# Small molecules identified in raw peach fruit (Prunus persica)

Frozen raw peach fruit was extracted with ethanol and analysed by reverse-phase liquid chromatography with tandem mass spectrometry in positive ion mode. Compounds were named by matching fragment spectra against reference libraries, as part of a broad food survey.

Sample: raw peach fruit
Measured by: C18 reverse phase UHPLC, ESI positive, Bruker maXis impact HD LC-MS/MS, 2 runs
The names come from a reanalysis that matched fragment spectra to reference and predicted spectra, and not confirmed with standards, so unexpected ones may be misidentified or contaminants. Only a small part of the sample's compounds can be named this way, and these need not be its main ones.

Phenylalanine: seen in 2 of 2 runs; Tryptophan: seen in 2 of 2 runs; Chlorogenic acid: seen in 1 of 2 runs; Epicatechin: seen in 1 of 2 runs; Glycerophosphocholine: seen in 1 of 2 runs; Phloretin: seen in 1 of 2 runs; Tyrosine: seen in 1 of 2 runs.

Chlorogenic acid and epicatechin are typical stone-fruit phenolics and are among the main polyphenols of peach flesh. Phloretin is best known from apple and was identified in only one run.